Germin-like protein 1-3 (GER8) in Oryza sativa

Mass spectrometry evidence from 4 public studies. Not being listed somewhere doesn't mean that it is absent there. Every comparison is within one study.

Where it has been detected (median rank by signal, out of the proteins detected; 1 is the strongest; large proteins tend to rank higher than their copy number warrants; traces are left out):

- leaf (Oryza sativa with Magnaporthe oryzae) — rank 800 of 1600 (1 study)
- shoot — rank 1300 of 4300 (1 study)
- shoot (Oryza sativa with Rhizoctonia solani) — rank 1600 of 4300 (1 study)
- leaf — rank 1500 of 2900 (3 studies, 630 to 2400)

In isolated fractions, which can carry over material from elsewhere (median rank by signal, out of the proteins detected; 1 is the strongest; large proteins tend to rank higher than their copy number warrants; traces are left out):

- shoot, extracellular vesicles — rank 990 of 3900 (1 study)